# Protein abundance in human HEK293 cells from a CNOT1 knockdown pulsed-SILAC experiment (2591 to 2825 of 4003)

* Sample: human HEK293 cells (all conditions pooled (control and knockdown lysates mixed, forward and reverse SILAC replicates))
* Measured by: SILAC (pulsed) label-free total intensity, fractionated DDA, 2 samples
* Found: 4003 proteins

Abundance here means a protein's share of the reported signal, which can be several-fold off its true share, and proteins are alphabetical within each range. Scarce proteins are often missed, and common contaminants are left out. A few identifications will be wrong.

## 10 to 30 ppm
Gene name	Accession
ABCB7	O75027
ACOT7	O00154
ACY1	Q03154
ADA	P00813
AHCYL1/AHCYL2	O43865
AKAP17A	Q02040
AKR7A2	O43488
AMBRA1	Q9C0C7
ANKRD28	O15084
APOOL	Q6UXV4
ARGLU1	Q9NWB6
ARHGAP17	Q68EM7
ARIH2	O95376
ATP1B1	P05026
ATP5MF	P56134
BCL2L13	Q9BXK5
BRD7	Q9NPI1
C1D	Q13901
C1orf174	Q8IYL3
CAAP1	Q9H8G2
CARS2	Q9HA77
CCDC150	Q8NCX0
CCDC28A	Q8IWP9
CCDC51	Q96ER9
CCDC7	Q96M83
CCDC97	Q96F63
CD81	P60033
CD99L2	Q8TCZ2
CDC20	Q12834
CDC40	O60508
CDC42EP4	Q9H3Q1
CELF1	Q92879
CEP41	Q9BYV8
CHCHD6	Q9BRQ6
CIR1	Q86X95
CLCN7	P51798
CLPB	Q9H078
CLU	P10909
CMAS	Q8NFW8
CMSS1	Q9BQ75
COX7A2L	O14548
CSNK1E	P49674
CSNK2A1	E7EU96
CTTNBP2NL	Q9P2B4
CUEDC2	Q9H467
CWF19L1	Q69YN2
CYB5B	O43169
DDAH2	O95865
DDT/DDTL	P30046
DERL1	Q9BUN8
DHRS4	Q9BTZ2
DNAJA3	Q96EY1
DNAJC11	Q9NVH1
DNAJC19	Q96DA6
DPCD	Q9BVM2
DSG2	Q14126
DUS2	Q9NX74
DUSP3	P51452
EEF1A2	Q05639
EEFSEC	P57772
EHD1/EHD2	Q9H4M9
EIF2D	P41214
EIF4E2	O60573
ELF2	Q15723
ELL	P55199
ELP4	Q96EB1
EP300	Q09472
ERLIN1	O75477
EXOC8	Q8IYI6
FAM133B	Q5BKY9
FBXO28	Q9NVF7
FDXR	P22570
FLVCR1	Q9Y5Y0
FXN	Q16595
FXR2	P51116
FYCO1	Q9BQS8
GAL	P22466
GOLGA5	Q8TBA6
GOLM2	Q6P4E1
GTF3C4	Q9UKN8
GTPBP4	Q9BZE4
HAT1	O14929
HAUS8	Q9BT25
HELB	Q8NG08
HLA-G	P17693
HMGN1	P05114
HNRNPH3	P31942
HSF1	Q00613
HSPA14	Q0VDF9
HSPB1	P04792
HSPBP1	Q9NZL4
IFNGR1	P15260
IGFBP5	P24593
IMPDH1	P20839
INPP5F	Q9Y2H2
IRF2BP2	Q7Z5L9
ITSN1	Q15811
ITSN2	Q9NZM3
IWS1	Q96ST2
JMJD1C	Q15652
KDM3A	Q9Y4C1
KIAA0319L	Q8IZA0
KIF3A	Q9Y496
KIF7	Q2M1P5
KLF4	O43474
KRI1	Q8N9T8
LAMB1	P07942
LAMTOR3	Q9UHA4
LAMTOR5	O43504
LATS1	O95835
LRRC41	Q15345
LTN1	O94822
MACROD1	Q9BQ69
MAGI3	Q5TCQ9
MAP2K1	Q02750
MBNL2	Q5VZF2
MED11	Q9P086
MED26	O95402
MED6	O75586
MED9	Q9NWA0
MFAP1	P55081
MIEF1	L0R8F8
MINK1	Q8N4C8
MIS12	Q9H081
MORC3	Q14149
MOSPD2	Q8NHP6
MRGBP	Q9NV56
MRPL1	Q9BYD6
MRPL51	A0A0B4J2C1
MRPS5	P82675
MTNAP1	Q9BSJ5
MTPAP	Q9NVV4
MYC	P01106
NABP2	Q9BQ15
NAMPT	P43490
NBN	O60934
NCLN	Q969V3
NCOA2	Q15596
NOP53	Q9NZM5
NPM3	O75607
NSD2	O96028
NUDCD1	Q96RS6
NVL	O15381
PAK1	Q13153
PALLD	Q8WX93
PARG	Q86W56
PCF11	O94913
PDZD8	Q8NEN9
PHF23	Q9BUL5
PIK3R4	Q99570
PJA2	O43164
PLCG1	P19174
PLEKHF2	Q9H8W4
PNKD	Q8N490
POFUT1	Q9H488
POLB	P06746
POLD1	P28340
POLD2	P49005
POLR1C	O15160
POLR2K	P53803
POLR3A	O14802
PPAN	Q9NQ55
PPHLN1	Q8NEY8
PPP1CC	P36873
PPP1R14C	Q8TAE6
PTBP3	O95758
PTCD3	Q96EY7
PTPN12	Q05209
PVR	P15151
RAB3GAP2	Q9H2M9
RAB4A	P20338
RAB5A	P20339
RAB6A/RAB6B/RAB39A/…	P20340
RABGGTB	P53611
RAD18	Q9NS91
RAI14	Q9P0K7
RANGRF	Q9HD47
RBM42	Q9BTD8
RBM48	Q5RL73
RBM5	P52756
RFX1	P22670
RP9	Q8TA86
RPAP2	Q8IXW5
RPS6KA1	Q15418
RPUSD2	Q8IZ73
RRAGC	Q9HB90
RRAS2	P62070
SAYSD1	Q9NPB0
SBNO1	A3KN83
SCAF1	Q9H7N4
SCCPDH	Q8NBX0
SCO2	O43819
SDF4	Q9BRK5
SEC24D	O94855
SELENOS	Q9BQE4
SEPHS2	Q99611
SFT2D3	Q587I9
SH3D19	Q5HYK7
SLAIN1	Q8ND83
SLC38A1	Q9H2H9
SLC4A2	P04920
SLC7A2	P52569
SLMAP	Q14BN4
SMAP2	Q8WU79
SNRPC	P09234
SPECC1L	Q69YQ0
SPRYD7	Q5W111
SRXN1	Q9BYN0
STX18	Q9P2W9
STXBP3	O00186
TARS3	A2RTX5
TBC1D13	Q9NVG8
TMED4	Q7Z7H5
TMEM214	Q6NUQ4
TMX3	Q96JJ7
TOMM7	Q9P0U1
TOP2B	Q02880
TRMT61A	Q96FX7
TSC2	P49815
UBE2E1	P51965
UBE2J1	Q9Y385
UBL5	Q9BZL1
UBR7	Q8N806
UQCR10	Q9UDW1
USP1	O94782
USP25	Q9UHP3
USP47	Q96K76
VPS72	Q15906
VTI1B	Q9UEU0
WDR20	Q8TBZ3
ZBTB24	O43167
ZCCHC3	Q9NUD5
ZEB1	P37275
ZNF330	Q9Y3S2
ZNF593	O00488